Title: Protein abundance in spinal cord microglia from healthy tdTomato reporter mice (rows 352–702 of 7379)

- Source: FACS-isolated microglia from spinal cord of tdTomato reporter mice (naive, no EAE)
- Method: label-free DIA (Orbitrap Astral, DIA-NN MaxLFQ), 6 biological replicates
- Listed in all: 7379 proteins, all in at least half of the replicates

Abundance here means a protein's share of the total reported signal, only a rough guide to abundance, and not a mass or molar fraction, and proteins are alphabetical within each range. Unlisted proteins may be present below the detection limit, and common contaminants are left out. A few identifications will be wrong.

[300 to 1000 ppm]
Gene	Name
Acads	Short-chain specific acyl-CoA dehydrogenase, mitochondrial
Akr1b8	Aldose reductase-related protein 2
Ap1b1	AP-1 complex subunit beta-1
Arf4	ADP-ribosylation factor 4
Atp5mf	ATP synthase F(0) complex subunit f, mitochondrial
Basp1	Brain acid soluble protein 1
C1qc	Complement C1q subcomponent subunit C
Calu	Calumenin
Cd180	CD180 antigen
Cmas	N-acylneuraminate cytidylyltransferase
Ctbp2	C-terminal-binding protein 2
Dhx15	ATP-dependent RNA helicase DHX15
Eef1d	Elongation factor 1-delta
Elmo1	Engulfment and cell motility protein 1
Esd	S-formylglutathione hydrolase
Fcgr1	High affinity immunoglobulin gamma Fc receptor I
G6pdx	Glucose-6-phosphate 1-dehydrogenase X
Ganab	Neutral alpha-glucosidase AB
Gatm	Glycine amidinotransferase, mitochondrial
Hdac1	Histone deacetylase 1
Hnrnpl	Heterogeneous nuclear ribonucleoprotein L
Hpgds	Hematopoietic prostaglandin D synthase
Hspd1	60 kDa heat shock protein, mitochondrial
Idh1	Isocitrate dehydrogenase [NADP] cytoplasmic
Lrp1	Prolow-density lipoprotein receptor-related protein 1
Luc7l2	Putative RNA-binding protein Luc7-like 2
Mapk15	Mitogen-activated protein kinase 15
Mdh2	Malate dehydrogenase, mitochondrial
Mpz	Myelin protein P0
Mtarc2	Mitochondrial amidoxime reducing component 2
Mtrex	Exosome RNA helicase MTR4
Mydgf	Myeloid-derived growth factor
Myl6	Myosin light polypeptide 6
Naga	Alpha-N-acetylgalactosaminidase
Nars1	Asparagine--tRNA ligase, cytoplasmic
Nckap1l	Nck-associated protein 1-like
P4hb	Protein disulfide-isomerase
Padi2	Protein-arginine deiminase type-2
Phb2	Prohibitin-2
Pip4k2a	Phosphatidylinositol 5-phosphate 4-kinase type-2 alpha
Plp1	Myelin proteolipid protein
Ppard	Peroxisome proliferator-activated receptor delta
Psma4	Proteasome subunit alpha type-4
Qdpr	Dihydropteridine reductase
Rab10	Ras-related protein Rab-10
Rab8b	Ras-related protein Rab-8B
Rpl10	Large ribosomal subunit protein uL16
Rpl30	Large ribosomal subunit protein eL30
Rpl34	Large ribosomal subunit protein eL34
Rpl8	Large ribosomal subunit protein uL2
Rpl9	Large ribosomal subunit protein uL6
Rpn2	Dolichyl-diphosphooligosaccharide--protein glycosyltransferase subunit 2
Rps9	Small ribosomal subunit protein uS4
Rrbp1	Ribosome-binding protein 1
Slc3a2	Amino acid transporter heavy chain SLC3A2
Slc7a8	Large neutral amino acids transporter small subunit 2
Snx2	Sorting nexin-2
Ssr4	Translocon-associated protein subunit delta
Tars1	Threonine--tRNA ligase 1, cytoplasmic
Tbrg4	FAST kinase domain-containing protein 4
Ugt1a7	UDP-glucuronosyltransferase 1A7
Vav1	Proto-oncogene vav
Vim	Vimentin
Ywhaq	14-3-3 protein theta

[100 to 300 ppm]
Gene	Name
Abca9	ATP-binding cassette sub-family A member 9
Abhd4	(Lyso)-N-acylphosphatidylethanolamine lipase
Acadl	Long-chain specific acyl-CoA dehydrogenase, mitochondrial
Acin1	Apoptotic chromatin condensation inducer in the nucleus
Actl6a	Actin-like protein 6A
Actn4	Alpha-actinin-4
Afg2a	ATPase family gene 2 protein homolog A
Akr1b7	Aldo-keto reductase family 1 member B7
Aldh2	Aldehyde dehydrogenase, mitochondrial
Aldh3a2	Aldehyde dehydrogenase family 3 member A2
Aldh9a1	4-trimethylaminobutyraldehyde dehydrogenase
Alyref	THO complex subunit 4
Anxa4	Annexin A4
Anxa6	Annexin A6
Anxa7	Annexin A7
Ap2a2	AP-2 complex subunit alpha-2
Ap2m1	AP-2 complex subunit mu
Ap2s1	AP-2 complex subunit sigma
Apbb1ip	Amyloid beta A4 precursor protein-binding family B member 1-interacting protein
Appl2	DCC-interacting protein 13-beta
Arglu1	Arginine and glutamate-rich protein 1
Arl6ip5	PRA1 family protein 3
Arpc5	Actin-related protein 2/3 complex subunit 5
Asph	Aspartyl/asparaginyl beta-hydroxylase
Atic	Bifunctional purine biosynthesis protein ATIC
Atp1a1	Sodium/potassium-transporting ATPase subunit alpha-1
Atp1b1	Sodium/potassium-transporting ATPase subunit beta-1
Atp2a2	Sarcoplasmic/endoplasmic reticulum calcium ATPase 2
Atp6v0c	V-type proton ATPase 16 kDa proteolipid subunit c
Atp6v0d1	V-type proton ATPase subunit d 1
Atp6v1a	V-type proton ATPase catalytic subunit A
Atp6v1b2	V-type proton ATPase subunit B, brain isoform
Atrx	Transcriptional regulator ATRX
Baz2a	Bromodomain adjacent to zinc finger domain protein 2A
Bcap31	B-cell receptor-associated protein 31
Bclaf1	Bcl-2-associated transcription factor 1
Bin1	Myc box-dependent-interacting protein 1
Blmh	Bleomycin hydrolase
Blvra	Biliverdin reductase A
Blvrb	Flavin reductase (NADPH)
Bub3	Mitotic checkpoint protein BUB3
C1qa	Complement C1q subcomponent subunit A
Capza1	F-actin-capping protein subunit alpha-1
Cbln1	Cerebellin-1
Cbx3	Chromobox protein homolog 3
Cct2	T-complex protein 1 subunit beta
Cct3	T-complex protein 1 subunit gamma
Cct4	T-complex protein 1 subunit delta
Cct5	T-complex protein 1 subunit epsilon
Cct6a	T-complex protein 1 subunit zeta
Cct7	T-complex protein 1 subunit eta
Cct8	T-complex protein 1 subunit theta
Cdk13	Cyclin-dependent kinase 13
Cenpv	Centromere protein V
Chd4	Chromodomain-helicase-DNA-binding protein 4
Clic1	Chloride intracellular channel protein 1
Cnp	2',3'-cyclic-nucleotide 3'-phosphodiesterase
Copa	Coatomer subunit alpha
Coro1c	Coronin-1C
Cox4i1	Cytochrome c oxidase subunit 4 isoform 1, mitochondrial
Crocc	Rootletin
Cryba4	Beta-crystallin A4
Csf1r	Macrophage colony-stimulating factor 1 receptor
Cst3	Cystatin-C
Ctsf	Cathepsin F
Cybc1	Cytochrome b-245 chaperone 1
Dars1	Aspartate--tRNA ligase, cytoplasmic
Ddx1	ATP-dependent RNA helicase DDX1
Ddx17	Probable ATP-dependent RNA helicase DDX17
Ddx21	Nucleolar RNA helicase 2
Ddx3y	ATP-dependent RNA helicase DDX3Y
Decr1	2,4-dienoyl-CoA reductase [(3E)-enoyl-CoA-producing], mitochondrial
Dnajc1	DnaJ homolog subfamily C member 1
Dnm2	Dynamin-2
Dock2	Dedicator of cytokinesis protein 2
Dstn	Destrin
Efhd2	EF-hand domain-containing protein D2
Eftud2	116 kDa U5 small nuclear ribonucleoprotein component
Ehd4	EH domain-containing protein 4
Eif2s1	Eukaryotic translation initiation factor 2 subunit 1
Eif2s3y	Eukaryotic translation initiation factor 2 subunit 3, Y-linked
Eif3i	Eukaryotic translation initiation factor 3 subunit I
Entpd1	Ectonucleoside triphosphate diphosphohydrolase 1
Erlin1	Erlin-1
Erlin2	Erlin-2
Etfa	Electron transfer flavoprotein subunit alpha, mitochondrial
Fcer1g	High affinity immunoglobulin epsilon receptor subunit gamma
Fus	RNA-binding protein FUS
Gmfb	Glia maturation factor beta
Gnas	Guanine nucleotide-binding protein G(s) subunit alpha isoforms XLas
Got2	Aspartate aminotransferase, mitochondrial
Gpd1l	Glycerol-3-phosphate dehydrogenase 1-like protein
Gpld1	Phosphatidylinositol-glycan-specific phospholipase D
Gspt1	Eukaryotic peptide chain release factor GTP-binding subunit ERF3A
Hadh	Hydroxyacyl-coenzyme A dehydrogenase, mitochondrial
Hcfc1	Host cell factor 1
Hdlbp	Vigilin
Hexa	Beta-hexosaminidase subunit alpha
Hk1	Hexokinase-1
Hk3	Hexokinase-3
Hnrnpab	Heterogeneous nuclear ribonucleoprotein A/B
Hnrnpll	Heterogeneous nuclear ribonucleoprotein L-like
Hsd17b10	3-hydroxyacyl-CoA dehydrogenase type-2
Hsd17b12	Very-long-chain 3-oxoacyl-CoA reductase
Hspa9	Stress-70 protein, mitochondrial
Hspe1	10 kDa heat shock protein, mitochondrial
Hyou1	Hypoxia up-regulated protein 1
Ifi204	Interferon-activable protein 204
Ilf2	Interleukin enhancer-binding factor 2
Ilf3	Interleukin enhancer-binding factor 3
Itgb5	Integrin beta-5
Kpna3	Importin subunit alpha-4
Lamp2	Lysosome-associated membrane glycoprotein 2
Lamtor1	Ragulator complex protein LAMTOR1
Lap3	Cytosol aminopeptidase
Larp7	La-related protein 7
Lasp1	LIM and SH3 domain protein 1
Lgals9	Galectin-9
Lipe	Hormone-sensitive lipase
Lrrc59	Leucine-rich repeat-containing protein 59
Lsp1	Lymphocyte-specific protein 1
Lta4h	Leukotriene A-4 hydrolase
Macf1	Microtubule-actin cross-linking factor 1, isoforms 1/2/3/4
Map2k1	Dual specificity mitogen-activated protein kinase kinase 1
Mapk1	Mitogen-activated protein kinase 1
Mapk14	Mitogen-activated protein kinase 14
Mapre1	Microtubule-associated protein RP/EB family member 1
Marcks	Myristoylated alanine-rich C-kinase substrate
Mat2a	S-adenosylmethionine synthase isoform type-2
Matr3	Matrin-3
Mlec	Malectin
Mob1a	MOB kinase activator 1A
Nap1l4	Nucleosome assembly protein 1-like 4
Ncf1	Neutrophil cytosol factor 1
Ncf2	Neutrophil cytosol factor 2
Ndufs1	NADH-ubiquinone oxidoreductase 75 kDa subunit, mitochondrial
Ndufs3	NADH dehydrogenase [ubiquinone] iron-sulfur protein 3, mitochondrial
Ndufv1	NADH dehydrogenase [ubiquinone] flavoprotein 1, mitochondrial
Niban1	Protein Niban 1
Nmt1	Glycylpeptide N-tetradecanoyltransferase 1
Nop58	Nucleolar protein 58
Npepl1	Probable aminopeptidase NPEPL1
Nub1	NEDD8 ultimate buster 1
Nup210	Nuclear pore membrane glycoprotein 210
Nup98	Nuclear pore complex protein Nup98-Nup96
Nutf2	Nuclear transport factor 2
Ogdh	2-oxoglutarate dehydrogenase complex component E1
Ostc	Oligosaccharyltransferase complex subunit OSTC
Ostf1	Osteoclast-stimulating factor 1
Oxr1	Oxidation resistance protein 1
P2rx7	P2X purinoceptor 7
Pa2g4	Proliferation-associated protein 2G4
Pacsin2	Protein kinase C and casein kinase substrate in neurons protein 2
Parp14	Protein mono-ADP-ribosyltransferase PARP14
Pdcd6ip	Programmed cell death 6-interacting protein
Pdha1	Pyruvate dehydrogenase E1 component subunit alpha, somatic form, mitochondrial
Pdhb	Pyruvate dehydrogenase E1 component subunit beta, mitochondrial
Pdia4	Protein disulfide-isomerase A4
Pdia6	Protein disulfide-isomerase A6
Pgm2	Phosphopentomutase
Phgdh	D-3-phosphoglycerate dehydrogenase
Plcg2	1-phosphatidylinositol 4,5-bisphosphate phosphodiesterase gamma-2
Pld3	5'-3' exonuclease PLD3
Ppp1ca	Serine/threonine-protein phosphatase PP1-alpha catalytic subunit
Ppp2r1a	Serine/threonine-protein phosphatase 2A 65 kDa regulatory subunit A alpha isoform
Prdx3	Thioredoxin-dependent peroxide reductase, mitochondrial
Prkacb	cAMP-dependent protein kinase catalytic subunit beta
Prkcd	Protein kinase C delta type
Prkcsh	Glucosidase 2 subunit beta
Prmt1	Protein arginine N-methyltransferase 1
Prpf40a	Pre-mRNA-processing factor 40 homolog A
Prpf8	Pre-mRNA-processing-splicing factor 8
Psma2	Proteasome subunit alpha type-2
Psmb10	Proteasome subunit beta type-10
Psmb3	Proteasome subunit beta type-3
Psmb6	Proteasome subunit beta type-6
Psmb9	Proteasome subunit beta type-9
Psmc1	26S proteasome regulatory subunit 4
Psmc2	26S proteasome regulatory subunit 7
Psmc5	26S proteasome regulatory subunit 8
Psmd2	26S proteasome non-ATPase regulatory subunit 2
Psme2	Proteasome activator complex subunit 2
Ptpn1	Tyrosine-protein phosphatase non-receptor type 1
Ptprc	Receptor-type tyrosine-protein phosphatase C
Pura	Transcriptional activator protein Pur-alpha
Pygb	Glycogen phosphorylase, brain form
Rab18	Ras-related protein Rab-18
Rab2a	Ras-related protein Rab-2A
Rab2b	Ras-related protein Rab-2B
Rab32	Ras-related protein Rab-32
Rab39a	Ras-related protein Rab-39A
Rab3gap1	Rab3 GTPase-activating protein catalytic subunit
Rab5b	Ras-related protein Rab-5B
Rab6a	Ras-related protein Rab-6A
Rab8a	Ras-related protein Rab-8A
Rala	Ras-related protein Ral-A
Rap1b	Ras-related protein Rap-1b
Rap1gds1	Rap1 GTPase-GDP dissociation stimulator 1
Rbm25	RNA-binding protein 25
Rbm39	RNA-binding protein 39
Rbmxl1	RNA binding motif protein, X-linked-like-1
Renbp	N-acylglucosamine 2-epimerase
Riox2	Ribosomal oxygenase 2
Rnh1	Ribonuclease inhibitor
Rnpep	Aminopeptidase B
Rnps1	RNA-binding protein with serine-rich domain 1
Rpl12	Large ribosomal subunit protein uL11
Rpl13a	Large ribosomal subunit protein uL13
Rpl17	Large ribosomal subunit protein uL22
Rpl18	Large ribosomal subunit protein eL18
Rpl19	Large ribosomal subunit protein eL19
Rpl23	Large ribosomal subunit protein uL14
Rpl23a	Large ribosomal subunit protein uL23
Rpl31	Large ribosomal subunit protein eL31
Rplp1	Large ribosomal subunit protein P1
Rplp2	Large ribosomal subunit protein P2
Rps14	Small ribosomal subunit protein uS11
Rps17	Small ribosomal subunit protein eS17
Rps20	Small ribosomal subunit protein uS10
Rps24	Small ribosomal subunit protein eS24
Rps25	Small ribosomal subunit protein eS25
Rps27	Small ribosomal subunit protein eS27
Rpsa	Small ribosomal subunit protein uS2
Rtcb	RNA-splicing ligase RtcB homolog
Rtf1	RNA polymerase-associated protein RTF1 homolog
Ruvbl2	RuvB-like 2
Sar1b	Small COPII coat GTPase SAR1B
Sars1	Serine--tRNA ligase, cytoplasmic
Sbds	Ribosome maturation protein SBDS
Sdhb	Succinate dehydrogenase [ubiquinone] iron-sulfur subunit, mitochondrial
Sec22b	Vesicle-trafficking protein SEC22b
Sec61a1	Protein transport protein Sec61 subunit alpha isoform 1
Selplg	P-selectin glycoprotein ligand 1
Septin2	Septin-2
Septin7	Septin-7
Sf3b1	Splicing factor 3B subunit 1
Sfxn3	Sideroflexin-3
Sin3a	Paired amphipathic helix protein Sin3a
Slc25a1	Tricarboxylate transport protein, mitochondrial
Slc2a5	Solute carrier family 2, facilitated glucose transporter member 5
Slmap	Sarcolemmal membrane-associated protein
Smarca5	SWI/SNF-related matrix-associated actin-dependent regulator of chromatin subfamily A member 5
Smc1a	Structural maintenance of chromosomes protein 1A
Smc3	Structural maintenance of chromosomes protein 3
Smu1	WD40 repeat-containing protein SMU1
Snrnp200	U5 small nuclear ribonucleoprotein 200 kDa helicase
Snrnp40	U5 small nuclear ribonucleoprotein 40 kDa protein
Snrpf	Small nuclear ribonucleoprotein F
Snx5	Sorting nexin-5
Spcs3	Signal peptidase complex subunit 3
Srgap2	SLIT-ROBO Rho GTPase-activating protein 2
Srrm1	Serine/arginine repetitive matrix protein 1
Srrt	Serrate RNA effector molecule homolog
Ssr3	Translocon-associated protein subunit gamma
Ssrp1	FACT complex subunit SSRP1
Stt3a	Dolichyl-diphosphooligosaccharide--protein glycosyltransferase subunit STT3A
Stx4	Syntaxin-4
Sucla2	Succinate--CoA ligase [ADP-forming] subunit beta, mitochondrial
Sumo1	Small ubiquitin-related modifier 1
Sun2	SUN domain-containing protein 2
Swap70	Switch-associated protein 70
Syngr1	Synaptogyrin-1
Tbxas1	Thromboxane-A synthase
Tcof1	Treacle protein
Tcp1	T-complex protein 1 subunit alpha
Tf	Serotransferrin
Tgm2	Protein-glutamine gamma-glutamyltransferase 2
Tmed2	Transmembrane emp24 domain-containing protein 2
Tmed9	Transmembrane emp24 domain-containing protein 9
Tmx3	Protein disulfide-isomerase TMX3
Tnfaip8l2	Tumor necrosis factor alpha-induced protein 8-like protein 2
Tor1aip1	Torsin-1A-interacting protein 1
Trim28	Transcription intermediary factor 1-beta
Tufm	Elongation factor Tu, mitochondrial
U2af1	Splicing factor U2AF 35 kDa subunit
Uba2	SUMO-activating enzyme subunit 2
Ubtf	Nucleolar transcription factor 1
Uggt1	UDP-glucose:glycoprotein glucosyltransferase 1
Uqcrfs1	Cytochrome b-c1 complex subunit Rieske, mitochondrial
Vamp2	Vesicle-associated membrane protein 2
Vamp8	Vesicle-associated membrane protein 8
Vars1	Valine--tRNA ligase
Vps35	Vacuolar protein sorting-associated protein 35
Wasf2	Actin-binding protein WASF2
Wnk1	Serine/threonine-protein kinase WNK1
Xpo1	Exportin-1
Ykt6	Synaptobrevin homolog YKT6